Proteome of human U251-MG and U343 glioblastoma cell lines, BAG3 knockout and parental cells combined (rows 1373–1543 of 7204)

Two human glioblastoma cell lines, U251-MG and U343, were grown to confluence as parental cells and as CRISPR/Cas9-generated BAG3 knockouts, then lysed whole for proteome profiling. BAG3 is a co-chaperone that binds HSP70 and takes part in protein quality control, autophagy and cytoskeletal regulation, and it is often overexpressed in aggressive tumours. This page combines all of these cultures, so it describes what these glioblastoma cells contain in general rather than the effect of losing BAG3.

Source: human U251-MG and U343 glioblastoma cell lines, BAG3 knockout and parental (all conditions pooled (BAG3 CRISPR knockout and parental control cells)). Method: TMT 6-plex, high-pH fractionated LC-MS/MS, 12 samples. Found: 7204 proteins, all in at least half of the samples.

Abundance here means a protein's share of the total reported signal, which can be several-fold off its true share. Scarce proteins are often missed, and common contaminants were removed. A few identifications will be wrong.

{"rank": 1373, "gene": "CUL5", "protein id": "Q93034", "protein": "Cullin-5", "amount (ppm)": 190, "detected in": "12/12"}
{"rank": 1374, "gene": "MAPK1", "protein id": "P28482", "protein": "Mitogen-activated protein kinase 1", "amount (ppm)": 190, "detected in": "12/12"}
{"rank": 1375, "gene": "SDF4", "protein id": "Q9BRK5", "protein": "45 kDa calcium-binding protein", "amount (ppm)": 190, "detected in": "12/12"}
{"rank": 1376, "gene": "TPMT", "protein id": "P51580", "protein": "Thiopurine S-methyltransferase", "amount (ppm)": 190, "detected in": "12/12"}
{"rank": 1377, "gene": "CHMP4B", "protein id": "Q9H444", "protein": "Charged multivesicular body protein 4b", "amount (ppm)": 190, "detected in": "12/12"}
{"rank": 1378, "gene": "ARFGAP2", "protein id": "Q8N6H7", "protein": "ADP-ribosylation factor GTPase-activating protein 2", "amount (ppm)": 190, "detected in": "12/12"}
{"rank": 1379, "gene": "STAU1", "protein id": "O95793", "protein": "Double-stranded RNA-binding protein Staufen homolog 1", "amount (ppm)": 190, "detected in": "12/12"}
{"rank": 1380, "gene": "TSN", "protein id": "Q15631", "protein": "Translin", "amount (ppm)": 190, "detected in": "12/12"}
{"rank": 1381, "gene": "ANP32B", "protein id": "Q92688", "protein": "Acidic leucine-rich nuclear phosphoprotein 32 family member B", "amount (ppm)": 190, "detected in": "12/12"}
{"rank": 1382, "gene": "BAG3", "protein id": "O95817", "protein": "BAG family molecular chaperone regulator 3", "amount (ppm)": 190, "detected in": "12/12"}
{"rank": 1383, "gene": "MOGS", "protein id": "Q13724", "protein": "Mannosyl-oligosaccharide glucosidase", "amount (ppm)": 190, "detected in": "12/12"}
{"rank": 1384, "gene": "RAB12", "protein id": "Q6IQ22", "protein": "Ras-related protein Rab-12", "amount (ppm)": 190, "detected in": "12/12"}
{"rank": 1385, "gene": "WDR43", "protein id": "Q15061", "protein": "WD repeat-containing protein 43", "amount (ppm)": 190, "detected in": "12/12"}
{"rank": 1386, "gene": "CIT", "protein id": "O14578", "protein": "Citron Rho-interacting kinase", "amount (ppm)": 190, "detected in": "12/12"}
{"rank": 1387, "gene": "C19orf53", "protein id": "Q9UNZ5", "protein": "Leydig cell tumor 10 kDa protein homolog", "amount (ppm)": 190, "detected in": "12/12"}
{"rank": 1388, "gene": "PTGES2", "protein id": "Q9H7Z7", "protein": "Prostaglandin E synthase 2", "amount (ppm)": 190, "detected in": "12/12"}
{"rank": 1389, "gene": "DDX41", "protein id": "Q9UJV9", "protein": "Probable ATP-dependent RNA helicase DDX41", "amount (ppm)": 190, "detected in": "12/12"}
{"rank": 1390, "gene": "PHKB", "protein id": "Q93100", "protein": "Phosphorylase b kinase regulatory subunit beta", "amount (ppm)": 190, "detected in": "12/12"}
{"rank": 1391, "gene": "ATP6V0D1", "protein id": "P61421", "protein": "V-type proton ATPase subunit d 1", "amount (ppm)": 190, "detected in": "12/12"}
{"rank": 1392, "gene": "ATP6V1E1", "protein id": "P36543", "protein": "V-type proton ATPase subunit E 1", "amount (ppm)": 190, "detected in": "12/12"}
{"rank": 1393, "gene": "C1QBP", "protein id": "Q07021", "protein": "Complement component 1 Q subcomponent-binding protein, mitochondrial", "amount (ppm)": 190, "detected in": "12/12"}
{"rank": 1394, "gene": "MRPL47", "protein id": "Q9HD33", "protein": "Large ribosomal subunit protein uL29m", "amount (ppm)": 190, "detected in": "12/12"}
{"rank": 1395, "gene": "RPL37A", "protein id": "P61513", "protein": "Large ribosomal subunit protein eL43", "amount (ppm)": 190, "detected in": "12/12"}
{"rank": 1396, "gene": "APRT", "protein id": "P07741", "protein": "Adenine phosphoribosyltransferase", "amount (ppm)": 190, "detected in": "12/12"}
{"rank": 1397, "gene": "ARHGAP5", "protein id": "Q13017", "protein": "Rho GTPase-activating protein 5", "amount (ppm)": 190, "detected in": "12/12"}
{"rank": 1398, "gene": "AKAP13", "protein id": "Q12802", "protein": "A-kinase anchor protein 13", "amount (ppm)": 190, "detected in": "12/12"}
{"rank": 1399, "gene": "SLC25A6", "protein id": "P12236", "protein": "ADP/ATP translocase 3", "amount (ppm)": 190, "detected in": "12/12"}
{"rank": 1400, "gene": "TTC1", "protein id": "Q99614", "protein": "Tetratricopeptide repeat protein 1", "amount (ppm)": 190, "detected in": "12/12"}
{"rank": 1401, "gene": "DHCR7", "protein id": "Q9UBM7", "protein": "7-dehydrocholesterol reductase", "amount (ppm)": 190, "detected in": "12/12"}
{"rank": 1402, "gene": "CDC73", "protein id": "Q6P1J9", "protein": "Parafibromin", "amount (ppm)": 190, "detected in": "12/12"}
{"rank": 1403, "gene": "DHX16", "protein id": "O60231", "protein": "Pre-mRNA-splicing factor ATP-dependent RNA helicase DHX16", "amount (ppm)": 190, "detected in": "12/12"}
{"rank": 1404, "gene": "UTP4", "protein id": "Q969X6", "protein": "U3 small nucleolar RNA-associated protein 4 homolog", "amount (ppm)": 190, "detected in": "12/12"}
{"rank": 1405, "gene": "MTAP", "protein id": "Q13126", "protein": "S-methyl-5'-thioadenosine phosphorylase", "amount (ppm)": 190, "detected in": "12/12"}
{"rank": 1406, "gene": "BICD2", "protein id": "Q8TD16", "protein": "Protein bicaudal D homolog 2", "amount (ppm)": 190, "detected in": "12/12"}
{"rank": 1407, "gene": "CTR9", "protein id": "Q6PD62", "protein": "RNA polymerase-associated protein CTR9 homolog", "amount (ppm)": 190, "detected in": "12/12"}
{"rank": 1408, "gene": "ATM", "protein id": "Q13315", "protein": "Serine-protein kinase ATM", "amount (ppm)": 190, "detected in": "12/12"}
{"rank": 1409, "gene": "ADRM1", "protein id": "Q16186", "protein": "Proteasomal ubiquitin receptor ADRM1", "amount (ppm)": 190, "detected in": "12/12"}
{"rank": 1410, "gene": "SNRPA1", "protein id": "P09661", "protein": "U2 small nuclear ribonucleoprotein A'", "amount (ppm)": 190, "detected in": "12/12"}
{"rank": 1411, "gene": "MTCL2", "protein id": "O94964", "protein": "Microtubule cross-linking factor 2", "amount (ppm)": 190, "detected in": "12/12"}
{"rank": 1412, "gene": "ARHGAP35", "protein id": "Q9NRY4", "protein": "Rho GTPase-activating protein 35", "amount (ppm)": 190, "detected in": "12/12"}
{"rank": 1413, "gene": "EWSR1", "protein id": "Q01844", "protein": "RNA-binding protein EWS", "amount (ppm)": 190, "detected in": "12/12"}
{"rank": 1414, "gene": "ARMC6", "protein id": "Q6NXE6", "protein": "Armadillo repeat-containing protein 6", "amount (ppm)": 190, "detected in": "12/12"}
{"rank": 1415, "gene": "PNPLA6", "protein id": "Q8IY17", "protein": "Patatin-like phospholipase domain-containing protein 6", "amount (ppm)": 190, "detected in": "12/12"}
{"rank": 1416, "gene": "FDXR", "protein id": "P22570", "protein": "NADPH:adrenodoxin oxidoreductase, mitochondrial", "amount (ppm)": 190, "detected in": "12/12"}
{"rank": 1417, "gene": "POLA1", "protein id": "P09884", "protein": "DNA polymerase alpha catalytic subunit", "amount (ppm)": 190, "detected in": "12/12"}
{"rank": 1418, "gene": "VAT1", "protein id": "Q99536", "protein": "Synaptic vesicle membrane protein VAT-1 homolog", "amount (ppm)": 190, "detected in": "12/12"}
{"rank": 1419, "gene": "PRDX4", "protein id": "Q13162", "protein": "Peroxiredoxin-4", "amount (ppm)": 190, "detected in": "12/12"}
{"rank": 1420, "gene": "RAE1", "protein id": "P78406", "protein": "mRNA export factor RAE1", "amount (ppm)": 190, "detected in": "12/12"}
{"rank": 1421, "gene": "UBLCP1", "protein id": "Q8WVY7", "protein": "Ubiquitin-like domain-containing CTD phosphatase 1", "amount (ppm)": 190, "detected in": "12/12"}
{"rank": 1422, "gene": "MARCKS", "protein id": "P29966", "protein": "Myristoylated alanine-rich C-kinase substrate", "amount (ppm)": 190, "detected in": "12/12"}
{"rank": 1423, "gene": "DNAJC2", "protein id": "Q99543", "protein": "DnaJ homolog subfamily C member 2", "amount (ppm)": 190, "detected in": "12/12"}
{"rank": 1424, "gene": "PSMD5", "protein id": "Q16401", "protein": "26S proteasome non-ATPase regulatory subunit 5", "amount (ppm)": 190, "detected in": "12/12"}
{"rank": 1425, "gene": "RAP1GDS1", "protein id": "P52306", "protein": "Rap1 GTPase-GDP dissociation stimulator 1", "amount (ppm)": 190, "detected in": "12/12"}
{"rank": 1426, "gene": "MRPS27", "protein id": "Q92552", "protein": "Small ribosomal subunit protein mS27", "amount (ppm)": 190, "detected in": "12/12"}
{"rank": 1427, "gene": "CLIP2", "protein id": "Q9UDT6", "protein": "CAP-Gly domain-containing linker protein 2", "amount (ppm)": 190, "detected in": "12/12"}
{"rank": 1428, "gene": "ILKAP", "protein id": "Q9H0C8", "protein": "Integrin-linked kinase-associated serine/threonine phosphatase 2C", "amount (ppm)": 190, "detected in": "12/12"}
{"rank": 1429, "gene": "DPYSL4", "protein id": "O14531", "protein": "Dihydropyrimidinase-related protein 4", "amount (ppm)": 190, "detected in": "12/12"}
{"rank": 1430, "gene": "PPP2R5D", "protein id": "Q14738", "protein": "Serine/threonine-protein phosphatase 2A 56 kDa regulatory subunit delta isoform", "amount (ppm)": 190, "detected in": "12/12"}
{"rank": 1431, "gene": "GGCT", "protein id": "O75223", "protein": "Gamma-glutamylcyclotransferase", "amount (ppm)": 190, "detected in": "12/12"}
{"rank": 1432, "gene": "SFN", "protein id": "P31947", "protein": "14-3-3 protein sigma", "amount (ppm)": 190, "detected in": "12/12"}
{"rank": 1433, "gene": "MYO1B", "protein id": "O43795", "protein": "Unconventional myosin-Ib", "amount (ppm)": 190, "detected in": "12/12"}
{"rank": 1434, "gene": "RPS21", "protein id": "P63220", "protein": "Small ribosomal subunit protein eS21", "amount (ppm)": 190, "detected in": "12/12"}
{"rank": 1435, "gene": "COX5B", "protein id": "P10606", "protein": "Cytochrome c oxidase subunit 5B, mitochondrial", "amount (ppm)": 190, "detected in": "12/12"}
{"rank": 1436, "gene": "MTA1", "protein id": "Q13330", "protein": "Metastasis-associated protein MTA1", "amount (ppm)": 190, "detected in": "12/12"}
{"rank": 1437, "gene": "CMPK1", "protein id": "P30085", "protein": "UMP-CMP kinase", "amount (ppm)": 190, "detected in": "12/12"}
{"rank": 1438, "gene": "TP53BP1", "protein id": "Q12888", "protein": "TP53-binding protein 1", "amount (ppm)": 190, "detected in": "12/12"}
{"rank": 1439, "gene": "GTF2F1", "protein id": "P35269", "protein": "General transcription factor IIF subunit 1", "amount (ppm)": 190, "detected in": "12/12"}
{"rank": 1440, "gene": "FLOT1", "protein id": "O75955", "protein": "Flotillin-1", "amount (ppm)": 190, "detected in": "12/12"}
{"rank": 1441, "gene": "TRPS1", "protein id": "Q9UHF7", "protein": "Zinc finger transcription factor Trps1", "amount (ppm)": 190, "detected in": "12/12"}
{"rank": 1442, "gene": "ROCK1", "protein id": "Q13464", "protein": "Rho-associated protein kinase 1", "amount (ppm)": 180, "detected in": "12/12"}
{"rank": 1443, "gene": "GOLGA2", "protein id": "Q08379", "protein": "Golgin subfamily A member 2", "amount (ppm)": 180, "detected in": "12/12"}
{"rank": 1444, "gene": "COPE", "protein id": "O14579", "protein": "Coatomer subunit epsilon", "amount (ppm)": 180, "detected in": "12/12"}
{"rank": 1445, "gene": "LIG3", "protein id": "P49916", "protein": "DNA ligase 3", "amount (ppm)": 180, "detected in": "12/12"}
{"rank": 1446, "gene": "IDH3G", "protein id": "P51553", "protein": "Isocitrate dehydrogenase [NAD] subunit gamma, mitochondrial", "amount (ppm)": 180, "detected in": "12/12"}
{"rank": 1447, "gene": "PRPF3", "protein id": "O43395", "protein": "U4/U6 small nuclear ribonucleoprotein Prp3", "amount (ppm)": 180, "detected in": "12/12"}
{"rank": 1448, "gene": "NOL11", "protein id": "Q9H8H0", "protein": "Nucleolar protein 11", "amount (ppm)": 180, "detected in": "12/12"}
{"rank": 1449, "gene": "KIF2C", "protein id": "Q99661", "protein": "Kinesin-like protein KIF2C", "amount (ppm)": 180, "detected in": "12/12"}
{"rank": 1450, "gene": "GLYR1", "protein id": "Q49A26", "protein": "Cytokine-like nuclear factor N-PAC", "amount (ppm)": 180, "detected in": "12/12"}
{"rank": 1451, "gene": "ARHGAP1", "protein id": "Q07960", "protein": "Rho GTPase-activating protein 1", "amount (ppm)": 180, "detected in": "12/12"}
{"rank": 1452, "gene": "AAK1", "protein id": "Q2M2I8", "protein": "AP2-associated protein kinase 1", "amount (ppm)": 180, "detected in": "12/12"}
{"rank": 1453, "gene": "GOPC", "protein id": "Q9HD26", "protein": "Golgi-associated PDZ and coiled-coil motif-containing protein", "amount (ppm)": 180, "detected in": "12/12"}
{"rank": 1454, "gene": "COL14A1", "protein id": "Q05707", "protein": "Collagen alpha-1(XIV) chain", "amount (ppm)": 180, "detected in": "12/12"}
{"rank": 1455, "gene": "DHCR24", "protein id": "Q15392", "protein": "Delta(24)-sterol reductase", "amount (ppm)": 180, "detected in": "12/12"}
{"rank": 1456, "gene": "UBE3A", "protein id": "Q05086", "protein": "Ubiquitin-protein ligase E3A", "amount (ppm)": 180, "detected in": "12/12"}
{"rank": 1457, "gene": "PMPCB", "protein id": "O75439", "protein": "Mitochondrial-processing peptidase subunit beta", "amount (ppm)": 180, "detected in": "12/12"}
{"rank": 1458, "gene": "ASH2L", "protein id": "Q9UBL3", "protein": "Set1/Ash2 histone methyltransferase complex subunit ASH2", "amount (ppm)": 180, "detected in": "12/12"}
{"rank": 1459, "gene": "PFKM", "protein id": "P08237", "protein": "ATP-dependent 6-phosphofructokinase, muscle type", "amount (ppm)": 180, "detected in": "6/12"}
{"rank": 1460, "gene": "BAG6", "protein id": "P46379", "protein": "Large proline-rich protein BAG6", "amount (ppm)": 180, "detected in": "12/12"}
{"rank": 1461, "gene": "TKFC", "protein id": "Q3LXA3", "protein": "Triokinase/FMN cyclase", "amount (ppm)": 180, "detected in": "12/12"}
{"rank": 1462, "gene": "COPG2", "protein id": "Q9UBF2", "protein": "Coatomer subunit gamma-2", "amount (ppm)": 180, "detected in": "12/12"}
{"rank": 1463, "gene": "RAVER1", "protein id": "Q8IY67", "protein": "Ribonucleoprotein PTB-binding 1", "amount (ppm)": 180, "detected in": "12/12"}
{"rank": 1464, "gene": "TWF1", "protein id": "Q12792", "protein": "Twinfilin-1", "amount (ppm)": 180, "detected in": "12/12"}
{"rank": 1465, "gene": "RRP1", "protein id": "P56182", "protein": "Ribosomal RNA processing protein 1 homolog A", "amount (ppm)": 180, "detected in": "12/12"}
{"rank": 1466, "gene": "CHD1L", "protein id": "Q86WJ1", "protein": "Chromodomain-helicase-DNA-binding protein 1-like", "amount (ppm)": 180, "detected in": "12/12"}
{"rank": 1467, "gene": "CPSF3", "protein id": "Q9UKF6", "protein": "Cleavage and polyadenylation specificity factor subunit 3", "amount (ppm)": 180, "detected in": "12/12"}
{"rank": 1468, "gene": "HNRNPLL", "protein id": "Q8WVV9", "protein": "Heterogeneous nuclear ribonucleoprotein L-like", "amount (ppm)": 180, "detected in": "12/12"}
{"rank": 1469, "gene": "DRG2", "protein id": "P55039", "protein": "Developmentally-regulated GTP-binding protein 2", "amount (ppm)": 180, "detected in": "12/12"}
{"rank": 1470, "gene": "RANBP3", "protein id": "Q9H6Z4", "protein": "Ran-binding protein 3", "amount (ppm)": 180, "detected in": "12/12"}
{"rank": 1471, "gene": "METAP1", "protein id": "P53582", "protein": "Methionine aminopeptidase 1", "amount (ppm)": 180, "detected in": "12/12"}
{"rank": 1472, "gene": "TOMM34", "protein id": "Q15785", "protein": "Mitochondrial import receptor subunit TOM34", "amount (ppm)": 180, "detected in": "12/12"}
{"rank": 1473, "gene": "NUDCD1", "protein id": "Q96RS6", "protein": "NudC domain-containing protein 1", "amount (ppm)": 180, "detected in": "12/12"}
{"rank": 1474, "gene": "THBS1", "protein id": "P07996", "protein": "Thrombospondin-1", "amount (ppm)": 180, "detected in": "12/12"}
{"rank": 1475, "gene": "ALDH16A1", "protein id": "Q8IZ83", "protein": "Aldehyde dehydrogenase family 16 member A1", "amount (ppm)": 180, "detected in": "12/12"}
{"rank": 1476, "gene": "ARHGAP17", "protein id": "Q68EM7", "protein": "Rho GTPase-activating protein 17", "amount (ppm)": 180, "detected in": "12/12"}
{"rank": 1477, "gene": "MRPL39", "protein id": "Q9NYK5", "protein": "Large ribosomal subunit protein mL39", "amount (ppm)": 180, "detected in": "12/12"}
{"rank": 1478, "gene": "RRM2", "protein id": "P31350", "protein": "Ribonucleoside-diphosphate reductase subunit M2", "amount (ppm)": 180, "detected in": "12/12"}
{"rank": 1479, "gene": "GTF3C4", "protein id": "Q9UKN8", "protein": "General transcription factor 3C polypeptide 4", "amount (ppm)": 180, "detected in": "12/12"}
{"rank": 1480, "gene": "PHIP", "protein id": "Q8WWQ0", "protein": "PH-interacting protein", "amount (ppm)": 180, "detected in": "12/12"}
{"rank": 1481, "gene": "KIFC1", "protein id": "Q9BW19", "protein": "Kinesin-like protein KIFC1", "amount (ppm)": 180, "detected in": "12/12"}
{"rank": 1482, "gene": "POP1", "protein id": "Q99575", "protein": "Ribonucleases P/MRP protein subunit POP1", "amount (ppm)": 180, "detected in": "12/12"}
{"rank": 1483, "gene": "PTPN14", "protein id": "Q15678", "protein": "Tyrosine-protein phosphatase non-receptor type 14", "amount (ppm)": 180, "detected in": "12/12"}
{"rank": 1484, "gene": "ITGA3", "protein id": "P26006", "protein": "Integrin alpha-3", "amount (ppm)": 180, "detected in": "12/12"}
{"rank": 1485, "gene": "PAK2", "protein id": "Q13177", "protein": "Serine/threonine-protein kinase PAK 2", "amount (ppm)": 180, "detected in": "12/12"}
{"rank": 1486, "gene": "FDPS", "protein id": "P14324", "protein": "Farnesyl pyrophosphate synthase", "amount (ppm)": 180, "detected in": "12/12"}
{"rank": 1487, "gene": "MICAL3", "protein id": "Q7RTP6", "protein": "[F-actin]-monooxygenase MICAL3", "amount (ppm)": 180, "detected in": "12/12"}
{"rank": 1488, "gene": "GPS1", "protein id": "Q13098", "protein": "COP9 signalosome complex subunit 1", "amount (ppm)": 180, "detected in": "12/12"}
{"rank": 1489, "gene": "YWHAB", "protein id": "P31946", "protein": "14-3-3 protein beta/alpha", "amount (ppm)": 180, "detected in": "12/12"}
{"rank": 1490, "gene": "SRM", "protein id": "P19623", "protein": "Spermidine synthase", "amount (ppm)": 180, "detected in": "12/12"}
{"rank": 1491, "gene": "GET3", "protein id": "O43681", "protein": "ATPase GET3", "amount (ppm)": 180, "detected in": "12/12"}
{"rank": 1492, "gene": "RAD23A", "protein id": "P54725", "protein": "UV excision repair protein RAD23 homolog A", "amount (ppm)": 180, "detected in": "12/12"}
{"rank": 1493, "gene": "PMM2", "protein id": "O15305", "protein": "Phosphomannomutase 2", "amount (ppm)": 180, "detected in": "12/12"}
{"rank": 1494, "gene": "NDUFA9", "protein id": "Q16795", "protein": "NADH dehydrogenase [ubiquinone] 1 alpha subcomplex subunit 9, mitochondrial", "amount (ppm)": 180, "detected in": "12/12"}
{"rank": 1495, "gene": "PUS7", "protein id": "Q96PZ0", "protein": "Pseudouridylate synthase 7 homolog", "amount (ppm)": 180, "detected in": "12/12"}
{"rank": 1496, "gene": "ITPA", "protein id": "Q9BY32", "protein": "Inosine triphosphate pyrophosphatase", "amount (ppm)": 180, "detected in": "12/12"}
{"rank": 1497, "gene": "BPNT1", "protein id": "O95861", "protein": "3'(2'),5'-bisphosphate nucleotidase 1", "amount (ppm)": 180, "detected in": "12/12"}
{"rank": 1498, "gene": "FABP7", "protein id": "O15540", "protein": "Fatty acid-binding protein, brain", "amount (ppm)": 180, "detected in": "12/12"}
{"rank": 1499, "gene": "H1-3", "protein id": "P16402", "protein": "Histone H1.3", "amount (ppm)": 180, "detected in": "12/12"}
{"rank": 1500, "gene": "MALT1", "protein id": "Q9UDY8", "protein": "Mucosa-associated lymphoid tissue lymphoma translocation protein 1", "amount (ppm)": 180, "detected in": "12/12"}
{"rank": 1501, "gene": "TBL2", "protein id": "Q9Y4P3", "protein": "Transducin beta-like protein 2", "amount (ppm)": 180, "detected in": "12/12"}
{"rank": 1502, "gene": "MRPL44", "protein id": "Q9H9J2", "protein": "Large ribosomal subunit protein mL44", "amount (ppm)": 180, "detected in": "12/12"}
{"rank": 1503, "gene": "HK2", "protein id": "P52789", "protein": "Hexokinase-2", "amount (ppm)": 180, "detected in": "6/12"}
{"rank": 1504, "gene": "PICALM", "protein id": "Q13492", "protein": "Phosphatidylinositol-binding clathrin assembly protein", "amount (ppm)": 180, "detected in": "12/12"}
{"rank": 1505, "gene": "PFDN6", "protein id": "O15212", "protein": "Prefoldin subunit 6", "amount (ppm)": 180, "detected in": "12/12"}
{"rank": 1506, "gene": "CPSF2", "protein id": "Q9P2I0", "protein": "Cleavage and polyadenylation specificity factor subunit 2", "amount (ppm)": 180, "detected in": "12/12"}
{"rank": 1507, "gene": "PACSIN2", "protein id": "Q9UNF0", "protein": "Protein kinase C and casein kinase substrate in neurons protein 2", "amount (ppm)": 180, "detected in": "12/12"}
{"rank": 1508, "gene": "ERP44", "protein id": "Q9BS26", "protein": "Endoplasmic reticulum resident protein 44", "amount (ppm)": 180, "detected in": "12/12"}
{"rank": 1509, "gene": "LAMB2", "protein id": "P55268", "protein": "Laminin subunit beta-2", "amount (ppm)": 180, "detected in": "12/12"}
{"rank": 1510, "gene": "POLDIP3", "protein id": "Q9BY77", "protein": "Polymerase delta-interacting protein 3", "amount (ppm)": 180, "detected in": "12/12"}
{"rank": 1511, "gene": "ERLIN1", "protein id": "O75477", "protein": "Erlin-1", "amount (ppm)": 180, "detected in": "12/12"}
{"rank": 1512, "gene": "PARP14", "protein id": "Q460N5", "protein": "Protein mono-ADP-ribosyltransferase PARP14", "amount (ppm)": 180, "detected in": "12/12"}
{"rank": 1513, "gene": "PTCD3", "protein id": "Q96EY7", "protein": "Small ribosomal subunit protein mS39", "amount (ppm)": 180, "detected in": "12/12"}
{"rank": 1514, "gene": "USP24", "protein id": "Q9UPU5", "protein": "Ubiquitin carboxyl-terminal hydrolase 24", "amount (ppm)": 180, "detected in": "12/12"}
{"rank": 1515, "gene": "FTSJ3", "protein id": "Q8IY81", "protein": "pre-rRNA 2'-O-ribose RNA methyltransferase FTSJ3", "amount (ppm)": 180, "detected in": "12/12"}
{"rank": 1516, "gene": "RPL38", "protein id": "P63173", "protein": "Large ribosomal subunit protein eL38", "amount (ppm)": 180, "detected in": "12/12"}
{"rank": 1517, "gene": "ANXA11", "protein id": "P50995", "protein": "Annexin A11", "amount (ppm)": 180, "detected in": "12/12"}
{"rank": 1518, "gene": "LRRC40", "protein id": "Q9H9A6", "protein": "Leucine-rich repeat-containing protein 40", "amount (ppm)": 180, "detected in": "12/12"}
{"rank": 1519, "gene": "USP48", "protein id": "Q86UV5", "protein": "Ubiquitin carboxyl-terminal hydrolase 48", "amount (ppm)": 180, "detected in": "12/12"}
{"rank": 1520, "gene": "CBX1", "protein id": "P83916", "protein": "Chromobox protein homolog 1", "amount (ppm)": 180, "detected in": "12/12"}
{"rank": 1521, "gene": "MCCC1", "protein id": "Q96RQ3", "protein": "Methylcrotonoyl-CoA carboxylase subunit alpha, mitochondrial", "amount (ppm)": 180, "detected in": "12/12"}
{"rank": 1522, "gene": "SERPINB6", "protein id": "P35237", "protein": "Serpin B6", "amount (ppm)": 180, "detected in": "12/12"}
{"rank": 1523, "gene": "TRIP11", "protein id": "Q15643", "protein": "Thyroid receptor-interacting protein 11", "amount (ppm)": 180, "detected in": "12/12"}
{"rank": 1524, "gene": "SF3A2", "protein id": "Q15428", "protein": "Splicing factor 3A subunit 2", "amount (ppm)": 180, "detected in": "12/12"}
{"rank": 1525, "gene": "GNAS", "protein id": "P63092", "protein": "Guanine nucleotide-binding protein G(s) subunit alpha isoforms short", "amount (ppm)": 180, "detected in": "12/12"}
{"rank": 1526, "gene": "PARN", "protein id": "O95453", "protein": "Poly(A)-specific ribonuclease PARN", "amount (ppm)": 180, "detected in": "12/12"}
{"rank": 1527, "gene": "KIDINS220", "protein id": "Q9ULH0", "protein": "Kinase D-interacting substrate of 220 kDa", "amount (ppm)": 180, "detected in": "12/12"}
{"rank": 1528, "gene": "GNAI2", "protein id": "P04899", "protein": "Guanine nucleotide-binding protein G(i) subunit alpha-2", "amount (ppm)": 180, "detected in": "12/12"}
{"rank": 1529, "gene": "CRK", "protein id": "P46108", "protein": "Adapter molecule crk", "amount (ppm)": 180, "detected in": "12/12"}
{"rank": 1530, "gene": "TRIP13", "protein id": "Q15645", "protein": "Pachytene checkpoint protein 2 homolog", "amount (ppm)": 180, "detected in": "12/12"}
{"rank": 1531, "gene": "PAFAH1B3", "protein id": "Q15102", "protein": "Platelet-activating factor acetylhydrolase IB subunit alpha1", "amount (ppm)": 180, "detected in": "12/12"}
{"rank": 1532, "gene": "MTCH2", "protein id": "Q9Y6C9", "protein": "Mitochondrial carrier homolog 2", "amount (ppm)": 180, "detected in": "12/12"}
{"rank": 1533, "gene": "RTN1", "protein id": "Q16799", "protein": "Reticulon-1", "amount (ppm)": 180, "detected in": "12/12"}
{"rank": 1534, "gene": "PBK", "protein id": "Q96KB5", "protein": "Lymphokine-activated killer T-cell-originated protein kinase", "amount (ppm)": 180, "detected in": "12/12"}
{"rank": 1535, "gene": "LIMS1", "protein id": "P48059", "protein": "LIM and senescent cell antigen-like-containing domain protein 1", "amount (ppm)": 180, "detected in": "12/12"}
{"rank": 1536, "gene": "ADD2", "protein id": "P35612", "protein": "Beta-adducin", "amount (ppm)": 180, "detected in": "12/12"}
{"rank": 1537, "gene": "CARM1", "protein id": "Q86X55", "protein": "Histone-arginine methyltransferase CARM1", "amount (ppm)": 180, "detected in": "12/12"}
{"rank": 1538, "gene": "SEH1L", "protein id": "Q96EE3", "protein": "Nucleoporin SEH1", "amount (ppm)": 170, "detected in": "12/12"}
{"rank": 1539, "gene": "ACBD3", "protein id": "Q9H3P7", "protein": "Golgi resident protein GCP60", "amount (ppm)": 170, "detected in": "12/12"}
{"rank": 1540, "gene": "ANKRD17", "protein id": "O75179", "protein": "Ankyrin repeat domain-containing protein 17", "amount (ppm)": 170, "detected in": "12/12"}
{"rank": 1541, "gene": "ESD", "protein id": "P10768", "protein": "S-formylglutathione hydrolase", "amount (ppm)": 170, "detected in": "12/12"}
{"rank": 1542, "gene": "PSMB3", "protein id": "P49720", "protein": "Proteasome subunit beta type-3", "amount (ppm)": 170, "detected in": "12/12"}
{"rank": 1543, "gene": "OAS3", "protein id": "Q9Y6K5", "protein": "2'-5'-oligoadenylate synthase 3", "amount (ppm)": 170, "detected in": "12/12"}